**Pleurotus ostreatus PLEOSDRAFT_1055405 Peptidase A1 domain-containing protein**

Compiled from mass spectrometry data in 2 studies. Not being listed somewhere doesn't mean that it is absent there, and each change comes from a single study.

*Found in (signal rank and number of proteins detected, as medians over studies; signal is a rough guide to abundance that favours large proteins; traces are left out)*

cultured cells | #150 of 3500 (2 studies, 100 to 210)

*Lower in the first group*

xylose only vs glucose only as carbon source — Pleurotus ostreatus mycelium grown in submerged culture — 5.1-fold (n=2)
30% glucose/70% xylose vs glucose only as carbon source — Pleurotus ostreatus mycelium grown in submerged culture — 1.6-fold (n=2)